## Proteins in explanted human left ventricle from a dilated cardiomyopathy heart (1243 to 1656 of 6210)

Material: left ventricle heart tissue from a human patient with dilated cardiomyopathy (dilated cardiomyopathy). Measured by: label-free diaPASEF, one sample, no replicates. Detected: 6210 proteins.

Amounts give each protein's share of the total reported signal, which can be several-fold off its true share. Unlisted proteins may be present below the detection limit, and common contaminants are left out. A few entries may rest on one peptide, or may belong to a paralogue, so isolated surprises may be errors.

| gene name | protein name | abundance (%) |
| --- | --- | --- |
| GPS1 | COP9 signalosome complex subunit 1 | 0.014 |
| ACE2 | Angiotensin-converting enzyme 2 | 0.014 |
| PRMT1 | Protein arginine N-methyltransferase 1 | 0.014 |
| WDR41 | WD repeat-containing protein 41 | 0.014 |
| SNTB2 | Beta-2-syntrophin | 0.014 |
| VARS1 | Valine--tRNA ligase | 0.014 |
| LTA4H | Leukotriene A-4 hydrolase | 0.014 |
| PDP1 | [Pyruvate dehydrogenase [acetyl-transferring]]-phosphatase 1, mitochondrial | 0.014 |
| HDAC2 | Histone deacetylase 2 | 0.014 |
| TXN | Thioredoxin | 0.014 |
| PSIP1/HDGF/HDGFL2/… | PC4 and SFRS1-interacting protein | 0.014 |
| NANS | N-acetylneuraminate-9-phosphate synthase | 0.014 |
| C8orf82 | UPF0598 protein C8orf82 | 0.014 |
| TOM1L2 | TOM1-like protein 2 | 0.014 |
| CAST | Calpastatin | 0.014 |
| CLTB | Clathrin light chain B | 0.014 |
| SEPTIN9 | Septin-9 | 0.014 |
| ALDH3A2 | Aldehyde dehydrogenase family 3 member A2 | 0.014 |
| COX20 | Cytochrome c oxidase assembly protein COX20, mitochondrial | 0.014 |
| SERPINF2 | Alpha-2-antiplasmin | 0.014 |
| SRPRB | Signal recognition particle receptor subunit beta | 0.014 |
| ARL8A/ARL8B | ADP-ribosylation factor-like protein 8A | 0.013 |
| TMEM256 | Transmembrane protein 256 | 0.013 |
| UGGT1 | UDP-glucose:glycoprotein glucosyltransferase 1 | 0.013 |
| P4HA1 | Prolyl 4-hydroxylase subunit alpha-1 | 0.013 |
| HSPB3 | Heat shock protein beta-3 | 0.013 |
| IGLL1 | Immunoglobulin lambda-like polypeptide 1 | 0.013 |
| DHRS4 | Dehydrogenase/reductase SDR family member 4 | 0.013 |
| RTCB | RNA-splicing ligase RtcB homolog | 0.013 |
| TARS1 | Threonine--tRNA ligase 1, cytoplasmic | 0.013 |
| ESYT1 | Extended synaptotagmin-1 | 0.013 |
| PSMA5 | Proteasome subunit alpha type-5 | 0.013 |
| IGLV3-21 | Immunoglobulin lambda variable 3-21 | 0.013 |
| VPS25 | Vacuolar protein-sorting-associated protein 25 | 0.013 |
| CLTA | Clathrin light chain A | 0.013 |
| FUBP1 | Far upstream element-binding protein 1 | 0.013 |
| PDCD5 | Programmed cell death protein 5 | 0.013 |
| HSPA12A/HSPA12B | Heat shock 70 kDa protein 12A | 0.013 |
| TIMMDC1 | Complex I assembly factor TIMMDC1, mitochondrial | 0.013 |
| FARSA | Phenylalanine--tRNA ligase alpha subunit | 0.013 |
| TECR | Very-long-chain enoyl-CoA reductase | 0.013 |
| TOLLIP | Toll-interacting protein | 0.013 |
| PAICS | Bifunctional phosphoribosylaminoimidazole carboxylase/phosphoribosylaminoimidazole succinocarboxamide synthetase | 0.013 |
| BLMH | Bleomycin hydrolase | 0.013 |
| STK39 | STE20/SPS1-related proline-alanine-rich protein kinase | 0.013 |
| COPA | Coatomer subunit alpha | 0.013 |
| PRPF19 | Pre-mRNA-processing factor 19 | 0.013 |
| UFM1 | Ubiquitin-fold modifier 1 | 0.013 |
| XPO1 | Exportin-1 | 0.013 |
| MLEC | Malectin | 0.013 |
| HDDC2 | 5'-deoxynucleotidase HDDC2 | 0.013 |
| HRG | Histidine-rich glycoprotein | 0.013 |
| UBE2D1/UBE2D3/UBE2D2/… | Ubiquitin-conjugating enzyme E2 D1 | 0.013 |
| TCEAL3 | Transcription elongation factor A protein-like 3 | 0.013 |
| GNB2 | Guanine nucleotide-binding protein G(I)/G(S)/G(T) subunit beta-2 | 0.013 |
| PSMB3 | Proteasome subunit beta type-3 | 0.013 |
| IGHM | Immunoglobulin heavy constant mu | 0.013 |
| PROCR | Endothelial protein C receptor | 0.013 |
| TRIM55 | Tripartite motif-containing protein 55 | 0.013 |
| ATPAF2 | ATP synthase mitochondrial F1 complex assembly factor 2 | 0.013 |
| SF3B3 | Splicing factor 3B subunit 3 | 0.013 |
| PSMB4 | Proteasome subunit beta type-4 | 0.013 |
| COPS5 | COP9 signalosome complex subunit 5 | 0.013 |
| AHSA1 | Activator of 90 kDa heat shock protein ATPase homolog 1 | 0.013 |
| DYNC1I2 | Cytoplasmic dynein 1 intermediate chain 2 | 0.013 |
| PLCXD3 | PI-PLC X domain-containing protein 3 | 0.013 |
| RPL26/RPL26L1 | Large ribosomal subunit protein uL24 | 0.013 |
| SH3GLB1 | Endophilin-B1 | 0.013 |
| HNRNPLL | Heterogeneous nuclear ribonucleoprotein L-like | 0.013 |
| RPL10 | Large ribosomal subunit protein uL16 | 0.013 |
| SLC30A9 | Proton-coupled zinc antiporter SLC30A9, mitochondrial | 0.013 |
| ABCF1 | ATP-binding cassette sub-family F member 1 | 0.013 |
| PALLD | Palladin | 0.013 |
| EIF4G1 | Eukaryotic translation initiation factor 4 gamma 1 | 0.013 |
| MRPL23 | Large ribosomal subunit protein uL23m | 0.013 |
| PLG | Plasminogen | 0.013 |
| IGLV3-25 | Immunoglobulin lambda variable 3-25 | 0.013 |
| STMN1 | Stathmin | 0.013 |
| SIRT3 | NAD-dependent protein deacetylase sirtuin-3, mitochondrial | 0.013 |
| PNKD | Probable thioesterase PNKD | 0.013 |
| SLC2A4 | Solute carrier family 2, facilitated glucose transporter member 4 | 0.013 |
| STK25/STK26/STK24 | Serine/threonine-protein kinase 25 | 0.013 |
| SNRNP70 | U1 small nuclear ribonucleoprotein 70 kDa | 0.013 |
| ENG | Endoglin | 0.013 |
| DHRS7 | Dehydrogenase/reductase SDR family member 7 | 0.013 |
| LRRC59 | Leucine-rich repeat-containing protein 59 | 0.013 |
| DARS1 | Aspartate--tRNA ligase, cytoplasmic | 0.013 |
| GART | Trifunctional purine biosynthetic protein adenosine-3 | 0.013 |
| SMYD2 | N-lysine methyltransferase SMYD2 | 0.013 |
| EIF5 | Eukaryotic translation initiation factor 5 | 0.013 |
| SGCA | Alpha-sarcoglycan | 0.013 |
| HLA-B | HLA class I histocompatibility antigen, B alpha chain | 0.013 |
| PRKG1 | cGMP-dependent protein kinase 1 | 0.013 |
| TATDN1 | Deoxyribonuclease TATDN1 | 0.013 |
| SUB1 | Activated RNA polymerase II transcriptional coactivator p15 | 0.013 |
| NUDT19 | Acyl-coenzyme A diphosphatase NUDT19 | 0.013 |
| ITIH3 | Inter-alpha-trypsin inhibitor heavy chain H3 | 0.013 |
| TRA2B | Transformer-2 protein homolog beta | 0.013 |
| THYN1 | Thymocyte nuclear protein 1 | 0.013 |
| TJP1 | Tight junction protein 1 | 0.013 |
| PFKL | ATP-dependent 6-phosphofructokinase, liver type | 0.012 |
| SARS2 | Serine--tRNA ligase, mitochondrial | 0.012 |
| EIF1 | Eukaryotic translation initiation factor 1 | 0.012 |
| NMT1 | Glycylpeptide N-tetradecanoyltransferase 1 | 0.012 |
| IGKV4-1 | Immunoglobulin kappa variable 4-1 | 0.012 |
| EIF4G2 | Eukaryotic translation initiation factor 4 gamma 2 | 0.012 |
| TAOK1 | Serine/threonine-protein kinase TAO1 | 0.012 |
| RPL9 | Large ribosomal subunit protein uL6 | 0.012 |
| GPX4 | Phospholipid hydroperoxide glutathione peroxidase GPX4 | 0.012 |
| PDPR | Pyruvate dehydrogenase phosphatase regulatory subunit, mitochondrial | 0.012 |
| EBP | 3-beta-hydroxysteroid-Delta(8),Delta(7)-isomerase | 0.012 |
| TRIM28 | Transcription intermediary factor 1-beta | 0.012 |
| PCYT2 | Ethanolamine-phosphate cytidylyltransferase | 0.012 |
| MXD3 | Max dimerization protein 3 | 0.012 |
| SDSL | Serine dehydratase-like | 0.012 |
| MTARC2 | Mitochondrial amidoxime reducing component 2 | 0.012 |
| LARS2 | Leucine--tRNA ligase, mitochondrial | 0.012 |
| API5 | Apoptosis inhibitor 5 | 0.012 |
| CRKL | Crk-like protein | 0.012 |
| MYO18A | Unconventional myosin-XVIIIa | 0.012 |
| AQP1 | Aquaporin-1 | 0.012 |
| AKAP12 | A-kinase anchor protein 12 | 0.012 |
| QDPR | Dihydropteridine reductase | 0.012 |
| RPL37A | Large ribosomal subunit protein eL43 | 0.012 |
| PSMD13 | 26S proteasome non-ATPase regulatory subunit 13 | 0.012 |
| PTMA | Prothymosin alpha | 0.012 |
| LTBP4 | Latent-transforming growth factor beta-binding protein 4 | 0.012 |
| PSMA4 | Proteasome subunit alpha type-4 | 0.012 |
| G3BP1 | Ras GTPase-activating protein-binding protein 1 | 0.012 |
| TUBB3/TUBB6 | Tubulin beta-3 chain | 0.012 |
| EPM2A | Laforin | 0.012 |
| DCAKD | Dephospho-CoA kinase domain-containing protein | 0.012 |
| VCAN | Versican core protein | 0.012 |
| GIMAP4 | GTPase IMAP family member 4 | 0.012 |
| PNP | Purine nucleoside phosphorylase | 0.012 |
| YARS2 | Tyrosine--tRNA ligase, mitochondrial | 0.012 |
| SOD3 | Extracellular superoxide dismutase [Cu-Zn] | 0.012 |
| EIF2A | Eukaryotic translation initiation factor 2A | 0.012 |
| PARVB/PARVA | Beta-parvin | 0.012 |
| ERP29 | Endoplasmic reticulum resident protein 29 | 0.012 |
| VWF | von Willebrand factor | 0.012 |
| PPA2 | Inorganic pyrophosphatase 2, mitochondrial | 0.012 |
| HSDL1 | Inactive hydroxysteroid dehydrogenase-like protein 1 | 0.012 |
| CTNND1 | Catenin delta-1 | 0.012 |
| NDUFAF4 | NADH dehydrogenase [ubiquinone] 1 alpha subcomplex assembly factor 4 | 0.012 |
| MFGE8 | Lactadherin | 0.012 |
| ANK1 | Ankyrin-1 | 0.012 |
| ARVCF | Splicing regulator ARVCF | 0.012 |
| GSS | Glutathione synthetase | 0.012 |
| RAB18 | Ras-related protein Rab-18 | 0.012 |
| NME3 | Nucleoside diphosphate kinase 3 | 0.012 |
| SHMT2 | Serine hydroxymethyltransferase, mitochondrial | 0.012 |
| MBP | Myelin basic protein | 0.012 |
| MFN1 | Mitofusin-1 | 0.012 |
| RALY | RNA-binding protein Raly | 0.012 |
| CPNE1 | Copine-1 | 0.012 |
| HARS2 | Histidine--tRNA ligase, mitochondrial | 0.012 |
| MARS1 | Methionine--tRNA ligase, cytoplasmic | 0.012 |
| RIDA | 2-iminobutanoate/2-iminopropanoate deaminase | 0.012 |
| FDXR | NADPH:adrenodoxin oxidoreductase, mitochondrial | 0.012 |
| MPI | Mannose-6-phosphate isomerase | 0.012 |
| TAX1BP3 | Tax1-binding protein 3 | 0.012 |
| NAMPT | Nicotinamide phosphoribosyltransferase | 0.012 |
| ISCU | Iron-sulfur cluster assembly enzyme ISCU | 0.012 |
| CARHSP1 | Calcium-regulated heat-stable protein 1 | 0.012 |
| SNX24 | Sorting nexin-24 | 0.012 |
| HSPA4 | Heat shock 70 kDa protein 4 | 0.012 |
| FXR1 | RNA-binding protein FXR1 | 0.012 |
| MAT2B | Methionine adenosyltransferase 2 subunit beta | 0.012 |
| WDR44 | WD repeat-containing protein 44 | 0.012 |
| SCARB2 | Lysosome membrane protein 2 | 0.012 |
| PSMD12 | 26S proteasome non-ATPase regulatory subunit 12 | 0.012 |
| MAP7D1 | MAP7 domain-containing protein 1 | 0.012 |
| GNA12/GNA13 | Guanine nucleotide-binding protein subunit alpha-12 | 0.012 |
| SH3BGRL3 | SH3 domain-binding glutamic acid-rich-like protein 3 | 0.012 |
| UTRN | Utrophin | 0.012 |
| COX7A2L | Cytochrome c oxidase subunit 7A2-like, mitochondrial | 0.012 |
| SBDS | Ribosome maturation protein SBDS | 0.012 |
| EHD3 | EH domain-containing protein 3 | 0.012 |
| PLIN3 | Perilipin-3 | 0.012 |
| CFH | Complement factor H | 0.012 |
| PPM1F | Protein phosphatase 1F | 0.012 |
| TXNDC17 | Thioredoxin domain-containing protein 17 | 0.011 |
| ADK | Adenosine kinase | 0.011 |
| GNA11 | Guanine nucleotide-binding protein subunit alpha-11 | 0.011 |
| ALDH1B1 | Aldehyde dehydrogenase X, mitochondrial | 0.011 |
| SLC25A20 | Mitochondrial carnitine/acylcarnitine carrier protein | 0.011 |
| CYFIP1 | Cytoplasmic FMR1-interacting protein 1 | 0.011 |
| ITGAV | Integrin alpha-V | 0.011 |
| RPL36 | Large ribosomal subunit protein eL36 | 0.011 |
| MRPS34 | Small ribosomal subunit protein mS34 | 0.011 |
| RHOC/RHOA | Rho-related GTP-binding protein RhoC | 0.011 |
| PTGR2 | Prostaglandin reductase 2 | 0.011 |
| QARS1 | Glutamine--tRNA ligase | 0.011 |
| ERH | Enhancer of rudimentary homolog | 0.011 |
| UCHL3 | Ubiquitin carboxyl-terminal hydrolase isozyme L3 | 0.011 |
| DYNC1LI2 | Cytoplasmic dynein 1 light intermediate chain 2 | 0.011 |
| TIMM13 | Mitochondrial import inner membrane translocase subunit Tim13 | 0.011 |
| NDRG1 | Protein NDRG1 | 0.011 |
| IBA57 | Iron-sulfur cluster assembly factor IBA57, mitochondrial | 0.011 |
| LYPLA1 | Acyl-protein thioesterase 1 | 0.011 |
| RPL30 | Large ribosomal subunit protein eL30 | 0.011 |
| LRPAP1 | Alpha-2-macroglobulin receptor-associated protein | 0.011 |
| C11orf54 | Ester hydrolase C11orf54 | 0.011 |
| SLC44A2 | Choline transporter-like protein 2 | 0.011 |
| OXSR1 | Serine/threonine-protein kinase OSR1 | 0.011 |
| PSMC2 | 26S proteasome regulatory subunit 7 | 0.011 |
| ARPC5L | Actin-related protein 2/3 complex subunit 5-like protein | 0.011 |
| PI4K2A | Phosphatidylinositol 4-kinase type 2-alpha | 0.011 |
| OGA | Protein O-GlcNAcase | 0.011 |
| MTX1 | Metaxin-1 | 0.011 |
| CEFIP | Cardiac-enriched FHL2-interacting protein | 0.011 |
| KANK2 | KN motif and ankyrin repeat domain-containing protein 2 | 0.011 |
| PSMD4 | 26S proteasome non-ATPase regulatory subunit 4 | 0.011 |
| IST1 | IST1 homolog | 0.011 |
| KPNA6/KPNA1 | Importin subunit alpha-7 | 0.011 |
| TMX3 | Protein disulfide-isomerase TMX3 | 0.011 |
| BASP1 | Brain acid soluble protein 1 | 0.011 |
| CORO6 | Coronin-6 | 0.011 |
| RRAS2 | Ras-related protein R-Ras2 | 0.011 |
| ANXA4 | Annexin A4 | 0.011 |
| RTN4IP1 | NAD(P)H oxidoreductase RTN4IP1, mitochondrial | 0.011 |
| AIMP2 | Aminoacyl tRNA synthase complex-interacting multifunctional protein 2 | 0.011 |
| MTFR1L | Mitochondrial fission regulator 1-like | 0.011 |
| RPL27A | Large ribosomal subunit protein uL15 | 0.011 |
| COPS2 | COP9 signalosome complex subunit 2 | 0.011 |
| G3BP2 | Ras GTPase-activating protein-binding protein 2 | 0.011 |
| RAC2/RAC1 | Ras-related C3 botulinum toxin substrate 2 | 0.011 |
| DAZAP1 | DAZ-associated protein 1 | 0.011 |
| ARL1 | ADP-ribosylation factor-like protein 1 | 0.011 |
| MTRES1 | Mitochondrial transcription rescue factor 1 | 0.011 |
| SH3BGR | SH3 domain-binding glutamic acid-rich protein | 0.011 |
| CBR4 | 3-oxoacyl-[acyl-carrier-protein] reductase | 0.011 |
| RAB21 | Ras-related protein Rab-21 | 0.011 |
| NDUFAF1 | Complex I intermediate-associated protein 30, mitochondrial | 0.011 |
| PSMB1 | Proteasome subunit beta type-1 | 0.011 |
| RPL34 | Large ribosomal subunit protein eL34 | 0.011 |
| PGD | 6-phosphogluconate dehydrogenase, decarboxylating | 0.011 |
| MTPN | Myotrophin | 0.011 |
| NONO | Non-POU domain-containing octamer-binding protein | 0.011 |
| PSMA3 | Proteasome subunit alpha type-3 | 0.011 |
| TP53I3 | Quinone oxidoreductase PIG3 | 0.011 |
| TPP2 | Tripeptidyl-peptidase 2 | 0.011 |
| GLG1 | Golgi apparatus protein 1 | 0.011 |
| SCFD1 | Sec1 family domain-containing protein 1 | 0.011 |
| MOGS | Mannosyl-oligosaccharide glucosidase | 0.011 |
| DPYSL4 | Dihydropyrimidinase-related protein 4 | 0.011 |
| CUL3 | Cullin-3 | 0.011 |
| RPL22 | Large ribosomal subunit protein eL22 | 0.011 |
| COMTD1 | Catechol O-methyltransferase domain-containing protein 1 | 0.011 |
| PIGS | GPI-anchor transamidase component PIGS | 0.011 |
| ARPC1A | Actin-related protein 2/3 complex subunit 1A | 0.011 |
| MGST2 | Microsomal glutathione S-transferase 2 | 0.011 |
| FABP4 | Fatty acid-binding protein, adipocyte | 0.011 |
| FAH | Fumarylacetoacetase | 0.011 |
| IPO9 | Importin-9 | 0.011 |
| KRT18 | Keratin, type I cytoskeletal 18 | 0.011 |
| PSMD7 | 26S proteasome non-ATPase regulatory subunit 7 | 0.011 |
| SERPIND1 | Heparin cofactor 2 | 0.011 |
| RANBP1 | Ran-specific GTPase-activating protein | 0.011 |
| RPL3 | Large ribosomal subunit protein uL3 | 0.011 |
| AAK1 | AP2-associated protein kinase 1 | 0.011 |
| AP2A1 | AP-2 complex subunit alpha-1 | 0.011 |
| XRCC6 | X-ray repair cross-complementing protein 6 | 0.011 |
| EIF5B | Eukaryotic translation initiation factor 5B | 0.011 |
| NIT2 | Omega-amidase NIT2 | 0.011 |
| DDX17 | Probable ATP-dependent RNA helicase DDX17 | 0.011 |
| IARS1 | Isoleucine--tRNA ligase, cytoplasmic | 0.011 |
| KHSRP | Far upstream element-binding protein 2 | 0.011 |
| NEK9 | Serine/threonine-protein kinase Nek9 | 0.011 |
| CORO1C | Coronin-1C | 0.01 |
| MARCHF5 | E3 ubiquitin-protein ligase MARCHF5 | 0.01 |
| EIF3CL/EIF3C | Eukaryotic translation initiation factor 3 subunit C-like protein | 0.01 |
| PPP2R5D | Serine/threonine-protein phosphatase 2A 56 kDa regulatory subunit delta isoform | 0.01 |
| SRSF4 | Serine/arginine-rich splicing factor 4 | 0.01 |
| IFITM3 | Interferon-induced transmembrane protein 3 | 0.01 |
| EIF3F | Eukaryotic translation initiation factor 3 subunit F | 0.01 |
| PTPN11 | Tyrosine-protein phosphatase non-receptor type 11 | 0.01 |
| EFHD2 | EF-hand domain-containing protein D2 | 0.01 |
| DDX39B | Spliceosome RNA helicase DDX39B | 0.01 |
| NLN | Neurolysin, mitochondrial | 0.01 |
| TMLHE | Trimethyllysine dioxygenase, mitochondrial | 0.01 |
| MYLK3 | Myosin light chain kinase 3 | 0.01 |
| FUCA1 | Tissue alpha-L-fucosidase | 0.01 |
| SNX3 | Sorting nexin-3 | 0.01 |
| RMDN1 | Regulator of microtubule dynamics protein 1 | 0.01 |
| ACTR10 | Actin-related protein 10 | 0.01 |
| LRRFIP1 | Leucine-rich repeat flightless-interacting protein 1 | 0.01 |
| MRPL46 | Large ribosomal subunit protein mL46 | 0.01 |
| GNPDA1/GNPDA2 | Glucosamine-6-phosphate deaminase 1 | 0.01 |
| PLGRKT | Plasminogen receptor (KT) | 0.01 |
| KPNA4 | Importin subunit alpha-3 | 0.01 |
| TOP2B | DNA topoisomerase 2-beta | 0.01 |
| GNG12 | Guanine nucleotide-binding protein G(I)/G(S)/G(O) subunit gamma-12 | 0.01 |
| PDAP1 | 28 kDa heat- and acid-stable phosphoprotein | 0.01 |
| SEC13 | Protein SEC13 homolog | 0.01 |
| SPIN1 | Spindlin-1 | 0.01 |
| TMX1 | Thioredoxin-related transmembrane protein 1 | 0.01 |
| GOLGA7 | Golgin subfamily A member 7 | 0.01 |
| VPS28 | Vacuolar protein sorting-associated protein 28 homolog | 0.01 |
| TXNDC5 | Thioredoxin domain-containing protein 5 | 0.01 |
| MTDH | Protein LYRIC | 0.01 |
| PGM2 | Phosphopentomutase | 0.01 |
| ME3 | NADP-dependent malic enzyme, mitochondrial | 0.01 |
| CLEC3B | Tetranectin | 0.01 |
| SNX5 | Sorting nexin-5 | 0.01 |
| SRSF3 | Serine/arginine-rich splicing factor 3 | 0.01 |
| TOMM40L | Mitochondrial import receptor subunit TOM40B | 0.01 |
| NEK10 | Serine/threonine-protein kinase Nek10 | 0.01 |
| EIF4H | Eukaryotic translation initiation factor 4H | 0.01 |
| PKLR | Pyruvate kinase PKLR | 0.01 |
| RBM3 | RNA-binding protein 3 | 0.01 |
| MUSTN1 | Musculoskeletal embryonic nuclear protein 1 | 0.01 |
| INPP4B | Inositol polyphosphate 4-phosphatase type II | 0.01 |
| SLC25A24 | Mitochondrial adenyl nucleotide antiporter SLC25A24 | 0.01 |
| GGT5 | Glutathione hydrolase 5 proenzyme | 0.01 |
| MICOS13 | MICOS complex subunit MIC13 | 0.01 |
| LSM4 | U6 snRNA-associated Sm-like protein LSm4 | 0.01 |
| PEX14 | Peroxisomal membrane protein PEX14 | 0.01 |
| PLPBP | Pyridoxal phosphate homeostasis protein | 0.01 |
| HDGFL3 | Hepatoma-derived growth factor-related protein 3 | 0.01 |
| LCLAT1 | Lysocardiolipin acyltransferase 1 | 0.01 |
| HMGN2/HMGN3 | Non-histone chromosomal protein HMG-17 | 0.01 |
| RPS2 | Small ribosomal subunit protein uS5 | 0.01 |
| NOL3 | Nucleolar protein 3 | 0.01 |
| PARG | Poly(ADP-ribose) glycohydrolase | 0.01 |
| PTGES3 | Prostaglandin E synthase 3 | 0.01 |
| CBR1 | Carbonyl reductase [NADPH] 1 | 0.01 |
| CES1 | Liver carboxylesterase 1 | 0.01 |
| ACTR1B/ACTR1A | Beta-centractin | 0.01 |
| AASS | Alpha-aminoadipic semialdehyde synthase, mitochondrial | 0.01 |
| RAC1 | Ras-related C3 botulinum toxin substrate 1 | 0.01 |
| UBE2H | Ubiquitin-conjugating enzyme E2 H | 0.01 |
| GLS | Glutaminase kidney isoform, mitochondrial | 0.01 |
| CCT7 | T-complex protein 1 subunit eta | 0.01 |
| EIF2S2 | Eukaryotic translation initiation factor 2 subunit 2 | 0.01 |
| AAR2 | Protein AAR2 homolog | 0.01 |
| HMGCL | Hydroxymethylglutaryl-CoA lyase, mitochondrial | 0.01 |
| ASB6 | Ankyrin repeat and SOCS box protein 6 | 0.01 |
| MECP2 | Methyl-CpG-binding protein 2 | 0.01 |
| PAK2 | Serine/threonine-protein kinase PAK 2 | 0.01 |
| IPO7 | Importin-7 | 0.0099 |
| SACM1L | Phosphatidylinositol-3-phosphatase SAC1 | 0.0099 |
| H2AZ1/H2AZ2 | Histone H2A.Z | 0.0099 |
| NUDT3 | Diphosphoinositol polyphosphate phosphohydrolase 1 | 0.0099 |
| CLUH | Clustered mitochondria protein homolog | 0.0099 |
| CDIPT | CDP-diacylglycerol--inositol 3-phosphatidyltransferase | 0.0099 |
| EEF1E1 | Eukaryotic translation elongation factor 1 epsilon-1 | 0.0099 |
| RNPEP | Aminopeptidase B | 0.0098 |
| SNX2/SNX1 | Sorting nexin-2 | 0.0098 |
| RHOA | Transforming protein RhoA | 0.0098 |
| PSMA6 | Proteasome subunit alpha type-6 | 0.0098 |
| SLC44A1 | Choline transporter-like protein 1 | 0.0098 |
| COASY | Bifunctional coenzyme A synthase | 0.0098 |
| HSD17B12 | Very-long-chain 3-oxoacyl-CoA reductase | 0.0098 |
| PURB | Transcriptional regulator protein Pur-beta | 0.0098 |
| RRBP1 | Ribosome-binding protein 1 | 0.0098 |
| MRPL39 | Large ribosomal subunit protein mL39 | 0.0098 |
| FILIP1 | Filamin-A-interacting protein 1 | 0.0097 |
| ADIPOQ | Adiponectin | 0.0097 |
| OPLAH | 5-oxoprolinase | 0.0097 |
| FITM2 | Acyl-coenzyme A diphosphatase FITM2 | 0.0097 |
| SNRNP40 | U5 small nuclear ribonucleoprotein 40 kDa protein | 0.0097 |
| ADD3 | Gamma-adducin | 0.0097 |
| TNPO2/TNPO1 | Transportin-2 | 0.0097 |
| GAA | Lysosomal alpha-glucosidase | 0.0097 |
| PRMT5 | Protein arginine N-methyltransferase 5 | 0.0097 |
| MGLL | Monoglyceride lipase | 0.0097 |
| LEMD2 | LEM domain-containing protein 2 | 0.0097 |
| EPRS1 | Bifunctional glutamate/proline--tRNA ligase | 0.0097 |
| ECSIT | Evolutionarily conserved signaling intermediate in Toll pathway, mitochondrial | 0.0097 |
| TMX4 | Thioredoxin-related transmembrane protein 4 | 0.0097 |
| PPP1R14C | Protein phosphatase 1 regulatory subunit 14C | 0.0097 |
| S100A11 | Protein S100-A11 | 0.0096 |
| EPS15L1 | Epidermal growth factor receptor substrate 15-like 1 | 0.0096 |
| RAB35 | Ras-related protein Rab-35 | 0.0096 |
| STT3A | Dolichyl-diphosphooligosaccharide--protein glycosyltransferase subunit STT3A | 0.0096 |
| F9 | Coagulation factor IX | 0.0096 |
| NTPCR | Cancer-related nucleoside-triphosphatase | 0.0096 |
| ATP5F1E/ATP5F1EP2 | ATP synthase F(1) complex subunit epsilon, mitochondrial | 0.0096 |
| HDHD5 | Haloacid dehalogenase-like hydrolase domain-containing 5 | 0.0096 |
| SH3KBP1 | SH3 domain-containing kinase-binding protein 1 | 0.0096 |
| ENDOG | Endonuclease G, mitochondrial | 0.0096 |
| COPB1 | Coatomer subunit beta | 0.0096 |
| TENM4 | Teneurin-4 | 0.0096 |
| GGCT | Gamma-glutamylcyclotransferase | 0.0096 |
| HLA-H/HLA-A/HLA-C | Putative HLA class I histocompatibility antigen, alpha chain H | 0.0096 |
| PCNP | PEST proteolytic signal-containing nuclear protein | 0.0096 |
| ARL3 | ADP-ribosylation factor-like protein 3 | 0.0096 |
| TNPO1 | Transportin-1 | 0.0096 |
| CMYA5 | Cardiomyopathy-associated protein 5 | 0.0095 |
| SART3 | Spliceosome associated factor 3, U4/U6 recycling protein | 0.0095 |
| CCT5 | T-complex protein 1 subunit epsilon | 0.0095 |
| THRAP3 | Thyroid hormone receptor-associated protein 3 | 0.0095 |
| GIT2 | ARF GTPase-activating protein GIT2 | 0.0095 |
| TPR | Nucleoprotein TPR | 0.0095 |
| APPL1 | DCC-interacting protein 13-alpha | 0.0095 |
| ACAD8 | Isobutyryl-CoA dehydrogenase, mitochondrial | 0.0095 |
| AIMP1 | Aminoacyl tRNA synthase complex-interacting multifunctional protein 1 | 0.0095 |
| ACLY | ATP-citrate synthase | 0.0094 |
| ITIH1 | Inter-alpha-trypsin inhibitor heavy chain H1 | 0.0094 |
| PPP5C | Serine/threonine-protein phosphatase 5 | 0.0094 |
| AMBP | Protein AMBP | 0.0094 |
| ERP44 | Endoplasmic reticulum resident protein 44 | 0.0094 |
| RHOT1 | Mitochondrial Rho GTPase 1 | 0.0094 |
| PSAP | Prosaposin | 0.0094 |
| NPPA | Natriuretic peptides A | 0.0094 |
| S100B | Protein S100-B | 0.0094 |
| KTN1 | Kinectin | 0.0094 |
| ACBD3 | Golgi resident protein GCP60 | 0.0094 |
| MAPRE3 | Microtubule-associated protein RP/EB family member 3 | 0.0094 |
| SDCBP | Syntenin-1 | 0.0094 |
| TBRG4 | FAST kinase domain-containing protein 4 | 0.0094 |
| ETFRF1 | Electron transfer flavoprotein regulatory factor 1 | 0.0093 |